**CHLRE_02g098450v5 – Elongation factor Tu, chloroplastic, Chlamydomonas reinhardtii**

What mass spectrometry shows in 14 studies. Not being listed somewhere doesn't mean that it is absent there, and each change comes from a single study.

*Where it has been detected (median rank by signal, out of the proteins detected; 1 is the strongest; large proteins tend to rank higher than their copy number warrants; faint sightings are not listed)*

- cultured cells: no. 560 of 2600 (12 studies, middle half 510 to 630)

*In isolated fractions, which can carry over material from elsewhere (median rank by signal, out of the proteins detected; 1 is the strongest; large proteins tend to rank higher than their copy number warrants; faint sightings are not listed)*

- cultured cells, membranes: no. 280 of 1800 (1 study)
- cultured cells, thylakoids: no. 460 of 2200 (1 study)